Title: WDHD1 (WD repeat and HMG-box DNA binding protein 1), Gallus gallus [A0A1D5PDL4]

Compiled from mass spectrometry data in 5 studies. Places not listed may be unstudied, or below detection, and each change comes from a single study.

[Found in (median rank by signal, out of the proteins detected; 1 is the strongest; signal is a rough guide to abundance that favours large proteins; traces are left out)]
bursa of Fabricius (Gallus gallus with Reticuloendotheliosis virus) — rank 540 of 5600 (1 study)
DT40 cells — rank 1400 of 5100 (2 studies, 1300 to 1600)
midbrain — rank 2100 of 5800 (1 study)
chondrogenic micromass culture — rank 2600 of 5900 (1 study)

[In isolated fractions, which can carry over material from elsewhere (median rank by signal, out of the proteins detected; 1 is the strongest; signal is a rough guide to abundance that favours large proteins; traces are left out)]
DT40 cells, chromatin — rank 480 of 4200 (1 study)

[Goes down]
chondrogenic micromass cultures from chicken embryonic limb bud chondroprogenitor cells; day 6 vs day 1 of chondrogenic culture: 3.1x (n=3)